## Effect of RNase I digestion on Chlamydomonas reinhardtii chloroplast small-subunit (uS3-HA) ribosome pull-downs

HA-tagged chloroplast ribosomal protein uS3 was purified on anti-HA beads from chloramphenicol-treated, formaldehyde-crosslinked Chlamydomonas cells. In one set of purifications the lysate was first digested with RNase I and DNase, with no RNase inhibitor added. This comparison separates partners held to the ribosome through mRNA or other RNA from those bound directly to ribosomal proteins.

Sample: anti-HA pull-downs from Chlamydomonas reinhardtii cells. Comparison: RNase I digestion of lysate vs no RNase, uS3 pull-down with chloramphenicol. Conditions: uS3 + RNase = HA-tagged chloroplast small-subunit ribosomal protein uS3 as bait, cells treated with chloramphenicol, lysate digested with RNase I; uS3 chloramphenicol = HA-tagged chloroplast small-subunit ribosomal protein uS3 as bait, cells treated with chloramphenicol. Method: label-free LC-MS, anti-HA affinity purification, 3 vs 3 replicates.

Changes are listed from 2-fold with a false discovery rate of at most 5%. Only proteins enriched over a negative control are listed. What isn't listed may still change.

Of 1691 proteins compared, 1 was higher and 16 lower in “uS3 + RNase” than in “uS3 chloramphenicol”.

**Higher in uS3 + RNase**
- CGL78, Uncharacterized protein [2.1x, 3/3 agree, q=0.03]

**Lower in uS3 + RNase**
- CHLRE_02g111800v5, Uncharacterized protein [5.6x, 3/3 agree, q=0.002]

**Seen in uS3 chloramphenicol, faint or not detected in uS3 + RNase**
- CHLRE_15g639800v5, RAP domain-containing protein [3/3 replicates]
- AKC2, ABC1/COQ8 Ser/Thr kinase [3/3 replicates]
- CHLRE_03g144404v5, Tubulin--tyrosine ligase-like protein 5 [3/3 replicates]
- CHLRE_12g515700v5, Uncharacterized protein [3/3 replicates]
- CHLRE_19g750497v5, RAP-domain containing protein [3/3 replicates]
- CHLRE_11g467633v5, Uncharacterized protein [3/3 replicates]
- CHLRE_17g744947v5, tRNA/rRNA methyltransferase SpoU type domain-containing protein [3/3 replicates]
- CHLRE_03g185600v5, Lipoyl-binding domain-containing protein [3/3 replicates]
- CHLRE_09g389541v5, RAP domain-containing protein [3/3 replicates]
- FAP269, Flagellar Associated Protein [3/3 replicates]
- CHLRE_03g205809v5, 5'-3' exonuclease domain-containing protein [3/3 replicates]
- CHLRE_02g141550v5, Lon N-terminal domain-containing protein [3/3 replicates]
- CHLRE_01g014250v5, Uncharacterized protein [3/3 replicates]
- CHLRE_07g325722v5, DEK-C domain-containing protein [3/3 replicates]
- CHLRE_10g428050v5, Uncharacterized protein [3/3 replicates]

Most co-purifying proteins are unaffected by the digestion. Those not detected after RNase treatment include several RAP-domain proteins, which belong to an RNA-binding family, as well as a SpoU-type RNA methyltransferase and a 5'-3' exonuclease, consistent with RNA-bridged association. Many of these are low-abundance detections, so single entries such as a flagellar protein should be read with caution.